# Drosophila melanogaster Dmel\CG5080, LD34147p

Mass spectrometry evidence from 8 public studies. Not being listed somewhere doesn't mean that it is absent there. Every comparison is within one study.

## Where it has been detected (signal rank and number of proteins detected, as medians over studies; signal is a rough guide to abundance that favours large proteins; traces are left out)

* flight muscle | rank 840 of 2200 (1 study)
* prepupa | rank 1800 of 6900 (1 study)
* head | rank 1700 of 5100 (2 studies, 1300 to 2000)
* testis | rank 1800 of 5700 (1 study)
* larva | rank 1700 of 5100 (2 studies, 1300 to 2200)

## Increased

* dissected guts of adult female Drosophila melanogaster; P. entomophila infection (16 h) vs uninfected: 2× (n=5)
* indirect flight muscles of adult Drosophila melanogaster; salm knockdown vs wild type: 2.2× (n=2)
* whole third instar Drosophila melanogaster larvae; POLγ exonuclease-deficient mtDNA mutator vs tamas wild-type control: 2.1× (n=4)
* Drosophila melanogaster prepupae; Lsp2 knockdown vs control: 1.9× (n=6)

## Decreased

* whole third instar Drosophila melanogaster larvae; heterozygous atg2 mutation vs mtDNA mutator alone: 1.5× (n=4)
* whole third instar Drosophila melanogaster larvae; heterozygous dilp1 mutation vs mtDNA mutator alone: 1.6× (n=4)

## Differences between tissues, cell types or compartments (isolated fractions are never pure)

* Drosophila melanogaster; jump muscle vs flight muscle: 1.4× higher (n=2)